Title: Serine/threonine-protein kinase 38 (STK38) in Homo sapiens [Q15208] (entries 1 to 274 of 548)

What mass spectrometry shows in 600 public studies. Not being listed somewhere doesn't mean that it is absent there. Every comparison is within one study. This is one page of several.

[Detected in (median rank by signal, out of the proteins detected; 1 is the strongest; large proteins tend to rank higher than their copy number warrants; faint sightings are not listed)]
* NALM-6 cells [rank 1000 of 8100 (1 study)]
* blood platelets [rank 690 of 3200 (3 studies, 590 to 760)]
* LM2 cells [rank 1300 of 7400 (1 study)]
* memory T cells [rank 1100 of 5500 (1 study)]
* CD4+CCR6+ T cells [rank 1100 of 5000 (1 study)]
* regulatory T cells [rank 910 of 3100 (1 study)]
* naive T cells [rank 1200 of 5400 (1 study)]
* HFFF-TERT fibroblasts [rank 1500 of 6900 (2 studies, 1400 to 1500)]
* sputum [rank 900 of 2600 (1 study)]
* HFFF-TERT fibroblasts (Homo sapiens with Vaccinia virus) [rank 1500 of 6900 (2 studies)]
* mesangial cells [rank 1500 of 6800 (1 study)]
* platelets [rank 1100 of 3300 (6 studies, 620 to 1400)]
* CD3+ T cells [rank 1000 of 3100 (1 study)]
* conventional CD4+ T cells [rank 1000 of 3000 (1 study)]
* cultured adipocytes [rank 1500 of 6000 (1 study)]
* MCF7 and T47D cells [rank 1700 of 7400 (1 study)]
* THP-1 macrophages (Homo sapiens with Vaccinia virus) [rank 1700 of 7200 (1 study)]
* 2-cell embryo [rank 1600 of 6100 (1 study)]
* mammary epithelial and breast cancer cell lines [rank 1400 of 4300 (1 study)]
* tear fluid [rank 1200 of 3100 (3 studies, 1200 to 1300)]
* dental pulp stem cells [rank 1400 of 4400 (1 study)]
* neutrophils [rank 1200 of 3200 (3 studies, 830 to 1600)]
* MDA-MB-468 cells [rank 2100 of 8800 (2 studies, 2000 to 2200)]
* blood neutrophils [rank 1400 of 3800 (9 studies, middle half 1100 to 1500)]
* umbilical cord blood [rank 1000 of 2200 (1 study)]
* synovial membrane [rank 1900 of 7000 (1 study)]
* organotypic epidermis [rank 1900 of 6700 (1 study)]
* CD4+ T cells [rank 1700 of 5300 (2 studies, 1300 to 2000)]
* kidney tubular epithelial cells [rank 2200 of 9200 (1 study)]
* OCI-Ly1 cells [rank 2100 of 7900 (1 study)]
* peripheral blood mononuclear cells [rank 1800 of 6100 (4 studies, 920 to 2700)]
* KM12 cells [rank 1500 of 4300 (1 study)]
* osteoblasts [rank 2000 of 7100 (1 study)]
* hESC-derived organoids [rank 2000 of 7200 (1 study)]
* WaGa cells (Homo sapiens with Merkel cell polyomavirus) [rank 1500 of 4200 (1 study)]
* osteosarcoma cells [rank 2100 of 7100 (1 study)]
* SW1990 cells [rank 2100 of 7000 (1 study)]
* COR-L24 cells [rank 2300 of 8500 (1 study)]
* HFFF-TERT fibroblasts (Homo sapiens with Human betaherpesvirus 5) [rank 2100 of 7000 (2 studies)]
* urothelial cells [rank 2200 of 7500 (1 study)]
* OECM-1 cells [rank 2100 of 6700 (1 study)]
* HFFF-TERT fibroblasts (Homo sapiens with human cytomegalovirus) [rank 2000 of 5800 (1 study)]
* foreskin fibroblasts [rank 2200 of 7200 (1 study)]
* urothelial cells (Homo sapiens with BK polyomavirus) [rank 2200 of 7500 (1 study)]
* CD8+ T cell clones [rank 1400 of 2800 (1 study)]
* HaCaT cells [rank 2200 of 7100 (4 studies, 2000 to 3400)]
* PeTa cells [rank 1600 of 3700 (1 study)]
* SKOV3-IP1 cells [rank 2100 of 6300 (1 study)]
* MRC-5 cells (Homo sapiens with Simian adenovirus Y25 with Severe acute respiratory syndrome coronavirus 2) [rank 2100 of 5900 (1 study)]
* CD8+ T cells [rank 1400 of 2600 (1 study)]
* A549-hACE2 cells [rank 2200 of 6700 (1 study)]
* SGBS preadipocytes [rank 1400 of 2600 (1 study)]
* UT-7 cells [rank 2100 of 5900 (1 study)]
* soleus muscle [rank 2100 of 5800 (1 study)]
* A549 cells (Homo sapiens with Simian adenovirus Y25 with Severe acute respiratory syndrome coronavirus 2) [rank 2200 of 6400 (1 study)]
* A549-hACE2 cells (Homo sapiens with Severe acute respiratory syndrome coronavirus 2) [rank 2300 of 6700 (1 study)]
* MRC-5 cells [rank 2200 of 5900 (1 study)]
* Panc 10.05 cells [rank 2100 of 5500 (1 study)]
* myoblasts [rank 1600 of 3400 (1 study)]
* SEM cells [rank 2600 of 8100 (1 study)]
* CD34+ hematopoietic stem/progenitor cells [rank 2400 of 7000 (1 study)]
* blood [rank 1700 of 3400 (1 study)]
* myoblasts (Homo sapiens with Zika virus) [rank 1700 of 3300 (1 study)]
* hTERT RPE-1 cells [rank 2600 of 7800 (2 studies, 2200 to 3000)]
* HFFF2 cells [rank 2400 of 6700 (1 study)]
* skin organoid epidermis [rank 2500 of 7100 (1 study)]
* intermediate monocytes [rank 1900 of 4100 (1 study)]
* UPMM2 cells [rank 1600 of 3000 (1 study)]
* NCI-H1975 cells [rank 2700 of 7900 (1 study)]
* T-ALL cells [rank 2600 of 7500 (1 study)]
* low-density neutrophils [rank 1700 of 3200 (1 study)]
* MCF-7 cells [rank 2500 of 6700 (16 studies, middle half 2100 to 3500)]
* Ewing sarcoma cells [rank 2600 of 7300 (1 study)]
* bronchoalveolar lavage fluid [rank 2000 of 4600 (1 study)]
* iPSC-derived midbrain dopaminergic neurons [rank 2500 of 6800 (2 studies, 790 to 4200)]
* A549 cells (Homo sapiens with Influenza A virus) [rank 2800 of 8600 (3 studies, 1800 to 3800)]
* A-498 cells [rank 2600 of 7400 (1 study)]
* BT-549 cells [rank 2600 of 7000 (3 studies, 2300 to 2700)]
* SNU-423 cells [rank 2500 of 6600 (1 study)]
* HFF-1 cells [rank 2600 of 7200 (2 studies, 2600 to 2700)]
* head and neck squamous cell carcinoma tumor [rank 3000 of 9200 (1 study)]
* monocyte-derived mature dendritic cells (Homo sapiens with Human alphaherpesvirus 2) [rank 1900 of 3900 (1 study)]
* ARPE-19 cells [rank 2500 of 6600 (2 studies, 2300 to 2800)]
* Calu-3 cells (Homo sapiens with Severe acute respiratory syndrome coronavirus 2) [rank 2700 of 7400 (3 studies, 1500 to 2900)]
* mature monocyte-derived dendritic cells (Homo sapiens with human herpesvirus 2) [rank 1900 of 3800 (1 study)]
* lung [rank 2900 of 8800 (3 studies, 2700 to 3800)]
* HFFF2 cells (Homo sapiens with Human betaherpesvirus 5) [rank 2600 of 6800 (1 study)]
* HaCaT cells (Homo sapiens with Human alphaherpesvirus 1) [rank 2400 of 5800 (1 study)]
* luminal progenitor cells [rank 2400 of 5800 (1 study)]
* fibroblasts (Homo sapiens with human cytomegalovirus) [rank 2600 of 6600 (1 study)]
* skeletal muscle [rank 2200 of 4900 (2 studies, 1900 to 2600)]
* AC16 cells [rank 2600 of 6500 (2 studies, 2200 to 2900)]
* MFM223 and MDA-MB-231 cells [rank 2600 of 6900 (1 study)]
* fibroblasts (Homo sapiens with Murine respirovirus) [rank 2700 of 7300 (1 study)]
* PNT1A cells [rank 2300 of 5300 (1 study)]
* monocytes [rank 2000 of 3900 (1 study)]
* T cells [rank 2100 of 4200 (4 studies, 1500 to 2900)]
* T47D cells [rank 2500 of 5800 (2 studies, 2400 to 2500)]
* ALL-SIL cells [rank 1900 of 3300 (1 study)]
* bronchial epithelial cells (Homo sapiens with Severe acute respiratory syndrome-related coronavirus) [rank 2400 of 5400 (1 study)]
* PEER cells [rank 1900 of 3400 (1 study)]
* esophagus [rank 2500 of 5800 (3 studies, 2200 to 3400)]
* MD55A3 cells [rank 2800 of 7700 (1 study)]
* thymus [rank 1800 of 3100 (1 study)]
* RCC4 cells [rank 2600 of 6300 (1 study)]
* subcutaneous adipose tissue [rank 2000 of 3900 (1 study)]
* A1847 cells [rank 2200 of 4400 (1 study)]
* MDA-MB-415 cells [rank 2100 of 4000 (1 study)]
* HPAC cells [rank 2600 of 6100 (1 study)]
* fibroblasts [rank 2700 of 6800 (5 studies, 2200 to 4400)]
* HCCLM3 cells [rank 2500 of 5800 (1 study)]
* cardiac fibroblasts [rank 2100 of 3900 (1 study)]
* skin fibroblasts [rank 2200 of 4400 (7 studies, 1300 to 2700)]
* THP-1 macrophages [rank 2500 of 5600 (3 studies, 1400 to 2800)]
* RS4;11 cells [rank 2500 of 5800 (1 study)]
* DLD-1 cells [rank 2900 of 7800 (4 studies, 2400 to 3900)]
* A549-ACE2 cells (Homo sapiens with Severe acute respiratory syndrome coronavirus 2) [rank 2700 of 6300 (1 study)]
* bronchial epithelial cells [rank 2500 of 5500 (1 study)]
* colorectal cancer organoids [rank 2700 of 6300 (2 studies, 2200 to 3100)]
* SaOS-2 cells [rank 2500 of 5400 (2 studies, 2100 to 2800)]
* MEG-01 cells [rank 2900 of 7300 (2 studies, 2300 to 3400)]
* CD4+ CAR-T cells [rank 2400 of 5100 (1 study)]
* LS180 cells [rank 3500 of 11000 (1 study)]
* mesenchymal stem cells [rank 2800 of 6900 (2 studies, 2100 to 3500)]
* CD8+ CAR-T cells [rank 2700 of 6400 (1 study)]
* KARPAS-45 cells [rank 2000 of 3400 (1 study)]
* MDA-MB-231 cells [rank 2400 of 4900 (28 studies, middle half 1700 to 2900)]
* SW480 cells [rank 2900 of 7400 (6 studies, 1800 to 4600)]
* epidermis of skin equivalent [rank 2100 of 3700 (1 study)]
* placenta barrier model [rank 2900 of 7000 (1 study)]
* stem cell-derived cerebral organoids [rank 2600 of 5600 (1 study)]
* chronic lymphocytic leukemia cells [rank 2100 of 3800 (3 studies, 2100 to 2300)]
* Burkitt lymphoma tumor [rank 2400 of 4900 (1 study)]
* renal proximal tubular epithelial cells (Homo sapiens with BK polyomavirus) [rank 3000 of 7500 (1 study)]
* NCI-H660 cells [rank 3400 of 9500 (1 study)]
* gingival fibroblasts (Homo sapiens with Human alphaherpesvirus 1) [rank 2500 of 5200 (1 study)]
* BT-20 cells [rank 2700 of 6000 (2 studies, 2100 to 3300)]
* 1321N1 cells [rank 3600 of 11000 (1 study)]
* dermal fibroblasts [rank 2600 of 5800 (6 studies, 1900 to 3500)]
* GAMG cells [rank 2900 of 7000 (2 studies, 2300 to 3500)]
* renal proximal tubular epithelial cells [rank 3000 of 7500 (1 study)]
* BLM cells [rank 3100 of 7700 (1 study)]
* PC-3 cells [rank 2900 of 6900 (7 studies, 2200 to 3500)]
* breast tumor [rank 2900 of 6700 (1 study)]
* LM3 cells [rank 2600 of 5300 (1 study)]
* iPSC-derived cardiomyocytes [rank 2800 of 6500 (3 studies, 2200 to 5900)]
* U2OS cells [rank 3000 of 7400 (9 studies, middle half 2100 to 3200)]
* vertebra bone marrow [rank 2600 of 5400 (1 study)]
* Calu-3 cells [rank 3100 of 7400 (2 studies, 2700 to 3400)]
* H460 cells [rank 2900 of 6500 (1 study)]
* bronchial epithelial cells (Homo sapiens with Severe acute respiratory syndrome coronavirus 2) [rank 2600 of 5400 (1 study)]
* H9 embryonic stem cells [rank 2400 of 4600 (1 study)]
* limbal epithelial stem cells [rank 2300 of 4100 (1 study)]
* giant cell tumor of bone cells [rank 3000 of 7000 (1 study)]
* HT-29 cells [rank 3300 of 8300 (4 studies, 2500 to 4600)]
* vertebra [rank 2700 of 5700 (1 study)]
* Ramos cells [rank 2900 of 6600 (3 studies, 2800 to 3000)]
* iPSC-derived dopaminergic neurons [rank 3400 of 8800 (1 study)]
* OPM-2 cells [rank 3200 of 8100 (1 study)]
* lung endothelial cells [rank 3300 of 8500 (1 study)]
* SCC13 cells [rank 2400 of 4400 (1 study)]
* skin [rank 2500 of 4700 (5 studies, 1900 to 3200)]
* SK-MEL-147 cells [rank 3200 of 8000 (1 study)]
* bone marrow mesenchymal stem cells [rank 2700 of 5500 (2 studies, 2600 to 2800)]
* HSB-2 cells [rank 2100 of 3300 (1 study)]
* cardiac endothelial cells [rank 3300 of 8400 (1 study)]
* pancreatic duct-like organoids [rank 2600 of 5000 (2 studies, 1900 to 3200)]
* Merkel cell carcinoma xenograft tumor (Homo sapiens with Mus musculus) [rank 3800 of 11000 (1 study)]
* 293T cells [rank 3200 of 7600 (1 study)]
* skull [rank 2600 of 5100 (1 study)]
* lymphoma cell lines [rank 3500 of 9100 (1 study)]
* liver [rank 2900 of 6200 (4 studies, 2000 to 3700)]
* MKL-1 cells (Homo sapiens with Merkel cell polyomavirus) [rank 2300 of 3900 (1 study)]
* 293T cells (Homo sapiens with Severe acute respiratory syndrome coronavirus 2) [rank 3200 of 7600 (1 study)]
* kidney endothelial cells [rank 3400 of 8500 (1 study)]
* pancreatic cancer cells [rank 2900 of 6300 (1 study)]
* breast [rank 3000 of 6600 (2 studies, 2400 to 3600)]
* BT-474 cells [rank 2900 of 6100 (3 studies, 2100 to 3600)]
* NCI-H1568 cells [rank 3200 of 7200 (1 study)]
* trophectoderm stem cells [rank 2000 of 3000 (1 study)]
* iPSC-derived neurons [rank 3200 of 7400 (4 studies, 2700 to 4300)]
* epidermal keratinocytes [rank 2200 of 3400 (2 studies, 2000 to 2400)]
* neurons [rank 2800 of 5800 (1 study)]
* SK-MEL-28 cells [rank 3900 of 11000 (1 study)]
* TIG-3 cells [rank 3100 of 6700 (1 study)]
* TEX cells [rank 3100 of 6800 (1 study)]
* iPSC-derived cortical neurons [rank 2600 of 4600 (1 study)]
* valve interstitial cells [rank 3300 of 7600 (1 study)]
* AC16 cells (Homo sapiens with Severe acute respiratory syndrome coronavirus 2) [rank 2500 of 4400 (1 study)]
* monocyte-derived mature dendritic cells [rank 2400 of 3900 (1 study)]
* colorectal adenoma [rank 2700 of 5200 (2 studies, 2300 to 3200)]
* monocyte-derived macrophages [rank 2900 of 5800 (3 studies, 580 to 3400)]
* mature monocyte-derived dendritic cells (Homo sapiens with human herpesvirus 1) [rank 2300 of 3800 (1 study)]
* liver metastasis [rank 3200 of 7000 (1 study)]
* mobilized peripheral blood CD34+ cells [rank 3500 of 8300 (1 study)]
* double-positive cells [rank 2900 of 5800 (1 study)]
* dermal lymphatic endothelial cells [rank 2600 of 4600 (1 study)]
* P12-ICHIKAWA cells [rank 2200 of 3300 (1 study)]
* stratum corneum [rank 2300 of 3500 (1 study)]
* SUM159PT cells [rank 3100 of 6400 (3 studies, 2700 to 3500)]
* peripheral blood leukemia cells [rank 2900 of 5700 (2 studies, 2400 to 3400)]
* melanoma [rank 3300 of 7400 (2 studies)]
* pelvis [rank 2900 of 5400 (1 study)]
* MIA PaCa-2 cells [rank 3000 of 6100 (7 studies, 2100 to 4500)]
* lentoid bodies [rank 3600 of 8700 (1 study)]
* LOUCY cells [rank 2300 of 3600 (1 study)]
* tonsil [rank 2800 of 5000 (1 study)]
* Jurkat cells [rank 3400 of 7500 (9 studies, middle half 3100 to 3500)]
* nasal epithelium ALI culture [rank 2600 of 4300 (1 study)]
* 22Rv1 cells [rank 3200 of 6700 (3 studies, 3200 to 4500)]
* OE33 cells [rank 2400 of 3700 (1 study)]
* nasal epithelium ALI culture (Homo sapiens with Severe acute respiratory syndrome coronavirus 2) [rank 2600 of 4300 (1 study)]
* blood outgrowth endothelial cells [rank 3600 of 8300 (1 study)]
* OVCAR-8 cells [rank 3100 of 6300 (2 studies, 2700 to 3600)]
* U1 cells (Homo sapiens with Human immunodeficiency virus 1) [rank 3200 of 6400 (1 study)]
* colorectal tumor [rank 3500 of 8000 (2 studies, 3100 to 4000)]
* cervical squamous cell carcinoma cells [rank 3100 of 6300 (1 study)]
* A549 cells [rank 3300 of 7100 (20 studies, middle half 2600 to 3600)]
* Capan-2 cells [rank 2800 of 4900 (1 study)]
* intestinal organoid monolayers (Homo sapiens with microbial community) [rank 3200 of 6300 (1 study)]
* ECRF24 cells [rank 2300 of 3300 (1 study)]
* skeletal muscle myotubes [rank 2300 of 3300 (1 study)]
* KM12SM cells [rank 3200 of 6700 (1 study)]
* U937 cells [rank 3100 of 6100 (4 studies, 2400 to 3500)]
* leukemic stem/progenitor cells [rank 3500 of 7800 (1 study)]
* induced neurons [rank 3500 of 7600 (3 studies, 3100 to 4100)]
* KM12L4a cells [rank 3000 of 5600 (1 study)]
* mature monocyte-derived dendritic cells [rank 2500 of 3800 (1 study)]
* prostate cancer organoids [rank 3400 of 7100 (1 study)]
* iPSC-derived myoblasts [rank 3000 of 5700 (1 study)]
* MM.1S cells [rank 3300 of 6800 (5 studies, 2100 to 4700)]
* MOLT-4 cells [rank 3100 of 6100 (1 study)]
* bone marrow plasma cells [rank 3100 of 5900 (1 study)]
* AML blasts [rank 3000 of 5800 (2 studies, 2700 to 3400)]
* NCI-H929 cells [rank 3700 of 8500 (1 study)]
* CCRF-CEM cells [rank 2400 of 3600 (1 study)]
* tumor pericytes [rank 3000 of 5600 (1 study)]
* Hep3B2.1-7 cells [rank 3300 of 6600 (1 study)]
* monocyte-derived mature dendritic cells (Homo sapiens with Human alphaherpesvirus 1) [rank 2500 of 3900 (1 study)]
* cardiac organoids [rank 2900 of 5100 (2 studies, 2600 to 3300)]
* Hs 578T cells [rank 3100 of 5600 (2 studies, 2200 to 3900)]
* activated CD4+ T cells [rank 2400 of 3400 (1 study)]
* myotubes [rank 2800 of 4800 (1 study)]
* HK-2 cells (Homo sapiens with Severe acute respiratory syndrome coronavirus 2) [rank 2700 of 4300 (1 study)]
* Kasumi-1 cells [rank 3000 of 5200 (2 studies, 2500 to 3400)]
* SK-OV-3 cells [rank 2900 of 4900 (2 studies, 2600 to 3100)]
* LPS141 cells [rank 3700 of 8200 (1 study)]
* HepG2 cells [rank 3700 of 8200 (7 studies, 3100 to 5700)]
* cholangiocytes [rank 3600 of 7500 (1 study)]
* K562 cells [rank 3400 of 6900 (17 studies, middle half 2800 to 3600)]
* pancreatic stellate cells [rank 2700 of 4200 (1 study)]
* LX-2 cells [rank 3500 of 7300 (2 studies, 3200 to 3800)]
* MEL202 R625G-DEG cells [rank 3700 of 7900 (1 study)]
* GP2d cells [rank 3200 of 6200 (1 study)]
* brain endothelial cells [rank 3800 of 8500 (1 study)]
* KM12C cells [rank 3400 of 6800 (1 study)]
* HEK293A cells [rank 2700 of 4400 (1 study)]
* bone marrow mesenchymal stromal cells [rank 3200 of 5800 (1 study)]
* endothelial cells [rank 2700 of 4300 (1 study)]
* germinal vesicle oocytes [rank 3200 of 6000 (1 study)]
* transplanted colon organoids [rank 2800 of 4700 (1 study)]
* RKO cells [rank 3400 of 6500 (4 studies, 3000 to 4300)]
* rectal cancer [rank 2600 of 4000 (1 study)]
* keratinocytes [rank 2800 of 4600 (2 studies, 2800 to 2900)]
* CD34+ bone marrow cells [rank 2700 of 4100 (1 study)]
* iPSC-derived endothelial cells [rank 3400 of 6700 (1 study)]
* H1299 cells [rank 3600 of 7500 (2 studies)]
* SH-SY5Y cells [rank 3800 of 8000 (10 studies, middle half 3400 to 3900)]
* Mast97 cells [rank 3900 of 8700 (1 study)]
* pancreatic tumor [rank 3800 of 8200 (2 studies, 3800 to 3900)]
* lung tumor [rank 3500 of 6800 (2 studies, 3300 to 3800)]
* Panc-1 cells [rank 3400 of 6600 (5 studies, 2800 to 4300)]
* HMC3 cells [rank 3800 of 8100 (2 studies, 2800 to 4800)]
* liver endothelial cells [rank 3900 of 8400 (1 study)]